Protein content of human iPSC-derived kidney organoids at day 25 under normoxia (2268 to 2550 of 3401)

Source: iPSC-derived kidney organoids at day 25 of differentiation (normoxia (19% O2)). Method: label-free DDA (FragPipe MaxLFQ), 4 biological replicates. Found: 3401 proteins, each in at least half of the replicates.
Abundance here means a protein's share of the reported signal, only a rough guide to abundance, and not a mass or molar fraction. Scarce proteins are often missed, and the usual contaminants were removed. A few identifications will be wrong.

Rank	Gene name	Description	Share (ppm)	Detected in
2268	EMID1	EMI domain-containing protein 1	45	4/4
2269	ZMYM2	Zinc finger MYM-type protein 2	45	4/4
2270	FLYWCH2	FLYWCH family member 2	45	4/4
2271	COMMD3	COMM domain-containing protein 3	45	4/4
2272	YTHDC1	YTH domain-containing protein 1	45	4/4
2273	S100A4	Protein S100-A4	45	4/4
2274	DIAPH1	Protein diaphanous homolog 1	45	4/4
2275	CRTAP	Cartilage-associated protein	45	4/4
2276	AMACR	Alpha-methylacyl-CoA racemase	45	4/4
2277	BAZ1B	Tyrosine-protein kinase BAZ1B	44	4/4
2278	PAPSS2	Bifunctional 3'-phosphoadenosine 5'-phosphosulfate synthase 2	44	4/4
2279	NT5C	5'(3')-deoxyribonucleotidase, cytosolic type	44	4/4
2280	SPART	Spartin	44	4/4
2281	FBLIM1	Filamin-binding LIM protein 1	44	4/4
2282	XPOT	Exportin-T	44	4/4
2283	CYB5R2	NADH-cytochrome b5 reductase 2	44	4/4
2284	NTMT1	N-terminal Xaa-Pro-Lys N-methyltransferase 1	44	4/4
2285	DKC1	H/ACA ribonucleoprotein complex subunit DKC1	44	4/4
2286	SHMT1	Serine hydroxymethyltransferase, cytosolic	44	4/4
2287	SMC4	Structural maintenance of chromosomes protein 4	44	4/4
2288	RAB13	Ras-related protein Rab-13	44	4/4
2289	USP10	Ubiquitin carboxyl-terminal hydrolase 10	44	4/4
2290	STAM2	Signal transducing adapter molecule 2	44	4/4
2291	NUDT1	Oxidized purine nucleoside triphosphate hydrolase	44	4/4
2292	UBE2H	Ubiquitin-conjugating enzyme E2 H	44	4/4
2293	MYOF	Myoferlin	44	4/4
2294	GUK1	Guanylate kinase	44	4/4
2295	CARMIL1	F-actin-uncapping protein LRRC16A	44	3/4
2296	CHMP1B	Charged multivesicular body protein 1b	44	4/4
2297	PDE12	2',5'-phosphodiesterase 12	44	4/4
2298	EIF2B2	Translation initiation factor eIF2B subunit beta	44	4/4
2299	SURF4	Surfeit locus protein 4	44	4/4
2300	NDUFA13	NADH dehydrogenase [ubiquinone] 1 alpha subcomplex subunit 13	44	4/4
2301	VGLL4	Transcription cofactor vestigial-like protein 4	44	4/4
2302	DCUN1D1	DCN1-like protein 1	44	4/4
2303	PACSIN3	Protein kinase C and casein kinase substrate in neurons protein 3	44	4/4
2304	NAA15	N-alpha-acetyltransferase 15, NatA auxiliary subunit	44	4/4
2305	EMC7	Endoplasmic reticulum membrane protein complex subunit 7	44	4/4
2306	H6PD	GDH/6PGL endoplasmic bifunctional protein	44	4/4
2307	WIZ	Protein Wiz	44	4/4
2308	NFYC	Nuclear transcription factor Y subunit gamma	44	4/4
2309	NXN	Nucleoredoxin	44	4/4
2310	PURB	Transcriptional regulator protein Pur-beta	44	4/4
2311	OGT	UDP-N-acetylglucosamine--peptide N-acetylglucosaminyltransferase 110 kDa subunit	43	4/4
2312	GRPEL1	GrpE protein homolog 1, mitochondrial	43	4/4
2313	SH3BP1	SH3 domain-binding protein 1	43	4/4
2314	APPL1	DCC-interacting protein 13-alpha	43	4/4
2315	PRKG1	cGMP-dependent protein kinase 1	43	4/4
2316	SCCPDH	Saccharopine dehydrogenase-like oxidoreductase	43	4/4
2317	EIF4E2	Eukaryotic translation initiation factor 4E type 2	43	2/4
2318	ETHE1	Persulfide dioxygenase ETHE1, mitochondrial	43	4/4
2319	UFC1	Ubiquitin-fold modifier-conjugating enzyme 1	43	4/4
2320	ANKFY1	Rabankyrin-5	43	4/4
2321	ATP5F1E	ATP synthase F(1) complex subunit epsilon, mitochondrial	43	4/4
2322	WASHC2A	WASH complex subunit 2A	43	4/4
2323	PAF1	RNA polymerase II-associated factor 1 homolog	43	4/4
2324	UPF2	Regulator of nonsense transcripts 2	43	4/4
2325	MCAM	Cell surface glycoprotein MUC18	43	4/4
2326	PLRG1	Pleiotropic regulator 1	43	4/4
2327	TATDN1	Deoxyribonuclease TATDN1	43	4/4
2328	CASK	Peripheral plasma membrane protein CASK	43	4/4
2329	YY1	Transcriptional repressor protein YY1	43	4/4
2330	AASDHPPT	L-aminoadipate-semialdehyde dehydrogenase-phosphopantetheinyl transferase	43	4/4
2331	MFGE8	Lactadherin	43	4/4
2332	HSD17B4	Peroxisomal multifunctional enzyme type 2	43	4/4
2333	CNOT9	CCR4-NOT transcription complex subunit 9	43	4/4
2334	NCOA5	Nuclear receptor coactivator 5	43	4/4
2335	GM2A	Ganglioside GM2 activator	43	3/4
2336	TOMM70	Mitochondrial import receptor subunit TOM70	43	4/4
2337	SUN2	SUN domain-containing protein 2	42	4/4
2338	UBE2O	(E3-independent) E2 ubiquitin-conjugating enzyme	42	4/4
2339	GIGYF2	GRB10-interacting GYF protein 2	42	4/4
2340	SYMPK	Symplekin	42	4/4
2341	TRNT1	CCA tRNA nucleotidyltransferase 1, mitochondrial	42	4/4
2342	GSK3B	Glycogen synthase kinase-3 beta	42	4/4
2343	PCOLCE	Procollagen C-endopeptidase enhancer 1	42	4/4
2344	EIF2A	Eukaryotic translation initiation factor 2A	42	4/4
2345	NELFE	Negative elongation factor E	42	4/4
2346	ANXA3	Annexin A3	42	4/4
2347	WAPL	Wings apart-like protein homolog	42	4/4
2348	KBTBD11	Kelch repeat and BTB domain-containing protein 11	42	4/4
2349	UBE2R2	Ubiquitin-conjugating enzyme E2 R2	42	3/4
2350	TTC1	Tetratricopeptide repeat protein 1	42	4/4
2351	PUDP	Pseudouridine-5'-phosphatase	42	4/4
2352	SCIN	Scinderin	42	4/4
2353	RBM15B	Putative RNA-binding protein 15B	42	4/4
2354	USP34	Ubiquitin carboxyl-terminal hydrolase 34	42	4/4
2355	TSNAX	Translin-associated protein X	42	4/4
2356	BOD1L1	Biorientation of chromosomes in cell division protein 1-like 1	42	4/4
2357	PLAA	Phospholipase A-2-activating protein	42	4/4
2358	ARID1B	AT-rich interactive domain-containing protein 1B	42	4/4
2359	MMUT	Methylmalonyl-CoA mutase, mitochondrial	42	4/4
2360	CDC42BPB	Serine/threonine-protein kinase MRCK beta	42	4/4
2361	RBM17	Splicing factor 45	41	4/4
2362	POLR1C	DNA-directed RNA polymerases I and III subunit RPAC1	41	4/4
2363	CWC27	Spliceosome-associated protein CWC27 homolog	41	4/4
2364	GTF3C1	General transcription factor 3C polypeptide 1	41	4/4
2365	RBBP5	Retinoblastoma-binding protein 5	41	4/4
2366	SLK	STE20-like serine/threonine-protein kinase	41	4/4
2367	EMC10	ER membrane protein complex subunit 10	41	4/4
2368	RNF214	RING finger protein 214	41	4/4
2369	ZSCAN18	Zinc finger and SCAN domain-containing protein 18	41	3/4
2370	SDC2	Syndecan-2	41	4/4
2371	CDKN1C	Cyclin-dependent kinase inhibitor 1C	41	4/4
2372	ABI2	Abl interactor 2	41	4/4
2373	OGDH	2-oxoglutarate dehydrogenase complex component E1	41	4/4
2374	NDUFS1	NADH-ubiquinone oxidoreductase 75 kDa subunit, mitochondrial	41	4/4
2375	ECPAS	Proteasome adapter and scaffold protein ECM29	41	4/4
2376	ACTR10	Actin-related protein 10	41	4/4
2377	SH3GLB1	Endophilin-B1	41	4/4
2378	MRPS23	Small ribosomal subunit protein mS23	41	4/4
2379	BABAM2	BRISC and BRCA1-A complex member 2	41	4/4
2380	SKIC2	Superkiller complex protein 2	41	4/4
2381	PCM1	Pericentriolar material 1 protein	41	2/4
2382	NLN	Neurolysin, mitochondrial	41	4/4
2383	LRRC40	Leucine-rich repeat-containing protein 40	41	4/4
2384	TGFBR3	Transforming growth factor beta receptor type 3	41	4/4
2385	PIP4K2A	Phosphatidylinositol 5-phosphate 4-kinase type-2 alpha	41	4/4
2386	MVD	Diphosphomevalonate decarboxylase	41	4/4
2387	GMPR2	GMP reductase 2	41	3/4
2388	P3H4	Endoplasmic reticulum protein SC65	41	4/4
2389	ISCA2	Iron-sulfur cluster assembly 2 homolog, mitochondrial	41	4/4
2390	ASRGL1	Isoaspartyl peptidase/L-asparaginase	40	4/4
2391	SEC11A	Signal peptidase complex catalytic subunit SEC11A	40	4/4
2392	LARP4B	La-related protein 4B	40	4/4
2393	NOMO3	BOS complex subunit NOMO3	40	4/4
2394	CFAP20	Cilia- and flagella-associated protein 20	40	4/4
2395	UBAP2	Ubiquitin-associated protein 2	40	4/4
2396	NUP93	Nuclear pore complex protein Nup93	40	4/4
2397	PYCR3	Pyrroline-5-carboxylate reductase 3	40	4/4
2398	RALB	Ras-related protein Ral-B	40	4/4
2399	ARHGEF2	Rho guanine nucleotide exchange factor 2	40	4/4
2400	H2AC4	Histone H2A type 1-B/E	40	3/4
2401	POLD2	DNA polymerase delta subunit 2	40	4/4
2402	GMDS	GDP-mannose 4,6 dehydratase	40	4/4
2403	OXCT1	Succinyl-CoA:3-ketoacid coenzyme A transferase 1, mitochondrial	40	4/4
2404	ZC3H14	Zinc finger CCCH domain-containing protein 14	40	4/4
2405	PCCB	Propionyl-CoA carboxylase beta chain, mitochondrial	40	4/4
2406	GPC1	Glypican-1	40	4/4
2407	NOL9	Polynucleotide 5'-hydroxyl-kinase NOL9	40	4/4
2408	PCCA	Propionyl-CoA carboxylase alpha chain, mitochondrial	40	4/4
2409	EXOSC9	Exosome complex component RRP45	40	4/4
2410	RANBP2	E3 SUMO-protein ligase RanBP2	40	4/4
2411	PLPP3	Phospholipid phosphatase 3	40	3/4
2412	RSF1	Remodeling and spacing factor 1	40	4/4
2413	TRIM25	E3 ubiquitin/ISG15 ligase TRIM25	40	4/4
2414	PPP1R9B	Neurabin-2	40	4/4
2415	TAB1	TGF-beta-activated kinase 1 and MAP3K7-binding protein 1	40	4/4
2416	JAGN1	Protein jagunal homolog 1	40	4/4
2417	ITGA5	Integrin alpha-5	40	4/4
2418	ALKBH5	RNA demethylase ALKBH5	40	4/4
2419	BPTF	Nucleosome-remodeling factor subunit BPTF	40	4/4
2420	MRPL47	Large ribosomal subunit protein uL29m	40	3/4
2421	RBM12B	RNA-binding protein 12B	40	4/4
2422	ADI1	Acireductone dioxygenase	40	4/4
2423	NDUFV1	NADH dehydrogenase [ubiquinone] flavoprotein 1, mitochondrial	39	4/4
2424	GUSB	Beta-glucuronidase	39	4/4
2425	TBC1D13	TBC1 domain family member 13	39	4/4
2426	MPDU1	Mannose-P-dolichol utilization defect 1 protein	39	4/4
2427	SULT1E1	Sulfotransferase 1E1	39	4/4
2428	THOC6	THO complex subunit 6	39	4/4
2429	PAX2	Paired box protein Pax-2	39	4/4
2430	ERLEC1	Endoplasmic reticulum lectin 1	39	3/4
2431	GYG1	Glycogenin-1	39	4/4
2432	ATP6V1D	V-type proton ATPase subunit D	39	4/4
2433	PXN	Paxillin	39	4/4
2434	DIS3	Exosome complex exonuclease RRP44	39	4/4
2435	POU3F3	POU domain, class 3, transcription factor 3	39	4/4
2436	HM13	Signal peptide peptidase	39	3/4
2437	IFIT5	Interferon-induced protein with tetratricopeptide repeats 5	39	4/4
2438	MEST	Mesoderm-specific transcript homolog protein	39	4/4
2439	NSDHL	Sterol-4-alpha-carboxylate 3-dehydrogenase, decarboxylating	39	4/4
2440	GOLIM4	Golgi integral membrane protein 4	39	4/4
2441	SORBS3	Vinexin	39	4/4
2442	PHC1	Polyhomeotic-like protein 1	39	4/4
2443	RANGAP1	Ran GTPase-activating protein 1	39	4/4
2444	UBA5	Ubiquitin-like modifier-activating enzyme 5	39	4/4
2445	TOX4	TOX high mobility group box family member 4	39	4/4
2446	AFDN	Afadin	39	4/4
2447	STUB1	E3 ubiquitin-protein ligase CHIP	39	4/4
2448	RBM5	RNA-binding protein 5	39	4/4
2449	TACO1	Translational activator of cytochrome c oxidase 1	39	4/4
2450	PEX14	Peroxisomal membrane protein PEX14	39	4/4
2451	TRIOBP	TRIO and F-actin-binding protein	39	4/4
2452	SCUBE3	Signal peptide, CUB and EGF-like domain-containing protein 3	39	4/4
2453	CAND2	Cullin-associated NEDD8-dissociated protein 2	39	4/4
2454	GGT1	Glutathione hydrolase 1 proenzyme	39	4/4
2455	CHMP2A	Charged multivesicular body protein 2a	39	4/4
2456	WRAP53	Telomerase Cajal body protein 1	39	3/4
2457	NDUFS7	NADH dehydrogenase [ubiquinone] iron-sulfur protein 7, mitochondrial	39	4/4
2458	CBX2	Chromobox protein homolog 2	39	4/4
2459	ATG4B	Cysteine protease ATG4B	38	4/4
2460	SEC16A	Protein transport protein Sec16A	38	4/4
2461	LANCL2	LanC-like protein 2	38	4/4
2462	IVD	Isovaleryl-CoA dehydrogenase, mitochondrial	38	4/4
2463	IRF3	Interferon regulatory factor 3	38	4/4
2464	SHC1	SHC-transforming protein 1	38	3/4
2465	PPP3CA	Protein phosphatase 3 catalytic subunit alpha	38	4/4
2466	AP3B1	AP-3 complex subunit beta-1	38	4/4
2467	RPL36AL	Ribosomal protein eL42-like	38	4/4
2468	SCAMP2	Secretory carrier-associated membrane protein 2	38	4/4
2469	UBA6	Ubiquitin-like modifier-activating enzyme 6	38	4/4
2470	MRPL55	Large ribosomal subunit protein mL55	38	4/4
2471	MRPL50	Large ribosomal subunit protein mL50	38	4/4
2472	GNPNAT1	Glucosamine 6-phosphate N-acetyltransferase	38	4/4
2473	UBE2G1	Ubiquitin-conjugating enzyme E2 G1	38	4/4
2474	PTBP2	Polypyrimidine tract-binding protein 2	38	4/4
2475	PTGES2	Prostaglandin E synthase 2	38	4/4
2476	UBR5	E3 ubiquitin-protein ligase UBR5	38	4/4
2477	TRIM24	Transcription intermediary factor 1-alpha	38	4/4
2478	OSBP	Oxysterol-binding protein 1	38	4/4
2479	NDUFC2	NADH dehydrogenase [ubiquinone] 1 subunit C2	38	4/4
2480	DHX30	ATP-dependent RNA helicase DHX30	38	4/4
2481	CHMP4A	Charged multivesicular body protein 4a	38	4/4
2482	PALM2AKAP2	PALM2-AKAP2 fusion protein	38	4/4
2483	PDXP	Chronophin	38	4/4
2484	ARL6IP4	ADP-ribosylation factor-like protein 6-interacting protein 4	38	4/4
2485	SNF8	Vacuolar-sorting protein SNF8	38	3/4
2486	MRPS6	Small ribosomal subunit protein bS6m	38	4/4
2487	SLIT2	Slit homolog 2 protein	38	4/4
2488	PRKAG1	5'-AMP-activated protein kinase subunit gamma-1	38	4/4
2489	PIP4K2C	Phosphatidylinositol 5-phosphate 4-kinase type-2 gamma	38	4/4
2490	SMCHD1	Structural maintenance of chromosomes flexible hinge domain-containing protein 1	38	4/4
2491	FAM169A	Soluble lamin-associated protein of 75 kDa	38	4/4
2492	NADK2	NAD kinase 2, mitochondrial	38	4/4
2493	DHX36	ATP-dependent DNA/RNA helicase DHX36	38	4/4
2494	RECQL	ATP-dependent DNA helicase Q1	37	4/4
2495	SH3BGRL2	SH3 domain-binding glutamic acid-rich-like protein 2	37	4/4
2496	NEFL	Neurofilament light polypeptide	37	4/4
2497	ROCK2	Rho-associated protein kinase 2	37	4/4
2498	COPG2	Coatomer subunit gamma-2	37	4/4
2499	SIN3A	Paired amphipathic helix protein Sin3a	37	4/4
2500	RCOR1	REST corepressor 1	37	4/4
2501	VIL1	Villin-1	37	4/4
2502	TOMM6	Mitochondrial import receptor subunit TOM6 homolog	37	4/4
2503	POLR2G	DNA-directed RNA polymerase II subunit RPB7	37	4/4
2504	GOLGB1	Golgin subfamily B member 1	37	4/4
2505	CASP3	Caspase-3	37	4/4
2506	GOLM1	Golgi membrane protein 1	37	4/4
2507	TNS3	Tensin-3	37	4/4
2508	IDE	Insulin-degrading enzyme	37	4/4
2509	RAB2B	Ras-related protein Rab-2B	37	4/4
2510	KIF2A	Kinesin-like protein KIF2A	37	4/4
2511	LUC7L	Putative RNA-binding protein Luc7-like 1	37	4/4
2512	AP3D1	AP-3 complex subunit delta-1	37	4/4
2513	FOXK1	Forkhead box protein K1	37	4/4
2514	MDC1	Mediator of DNA damage checkpoint protein 1	37	4/4
2515	STX4	Syntaxin-4	37	3/4
2516	PREB	Guanine nucleotide-exchange factor SEC12	37	4/4
2517	PPM1F	Protein phosphatase 1F	37	4/4
2518	MAPK14	Mitogen-activated protein kinase 14	37	4/4
2519	AKT1S1	Proline-rich AKT1 substrate 1	37	4/4
2520	TRIM2	Tripartite motif-containing protein 2	37	4/4
2521	LDB1	LIM domain-binding protein 1	37	4/4
2522	HDDC2	5'-deoxynucleotidase HDDC2	37	4/4
2523	LTBP4	Latent-transforming growth factor beta-binding protein 4	37	4/4
2524	EXOSC5	Exosome complex component RRP46	37	4/4
2525	SLTM	SAFB-like transcription modulator	37	4/4
2526	MYO18A	Unconventional myosin-XVIIIa	36	4/4
2527	FNBP1L	Formin-binding protein 1-like	36	4/4
2528	CRTC1	CREB-regulated transcription coactivator 1	36	3/4
2529	CUL1	Cullin-1	36	4/4
2530	COL26A1	Collagen alpha-1(XXVI) chain	36	4/4
2531	GATAD2A	Transcriptional repressor p66-alpha	36	4/4
2532	SEC63	Translocation protein SEC63 homolog	36	4/4
2533	SRP54	Signal recognition particle subunit SRP54	36	4/4
2534	POLR2J	DNA-directed RNA polymerase II subunit RPB11-a	36	3/4
2535	POU2F1	POU domain, class 2, transcription factor 1	36	4/4
2536	ABCF2	ATP-binding cassette sub-family F member 2	36	2/4
2537	PAWR	PRKC apoptosis WT1 regulator protein	36	4/4
2538	WDR37	WD repeat-containing protein 37	36	4/4
2539	CSDE1	Cold shock domain-containing protein E1	36	4/4
2540	NCK2	Cytoplasmic protein NCK2	36	4/4
2541	ZCCHC8	Zinc finger CCHC domain-containing protein 8	36	4/4
2542	PPP2R5E	Serine/threonine-protein phosphatase 2A 56 kDa regulatory subunit epsilon isoform	36	4/4
2543	LARP7	La-related protein 7	36	4/4
2544	FAM107B	Protein FAM107B	36	4/4
2545	CELF1	CUGBP Elav-like family member 1	36	4/4
2546	MPI	Mannose-6-phosphate isomerase	36	4/4
2547	HSPA13	Heat shock 70 kDa protein 13	36	4/4
2548	UACA	Uveal autoantigen with coiled-coil domains and ankyrin repeats	36	3/4
2549	LUM	Lumican	36	4/4
2550	STK39	STE20/SPS1-related proline-alanine-rich protein kinase	36	4/4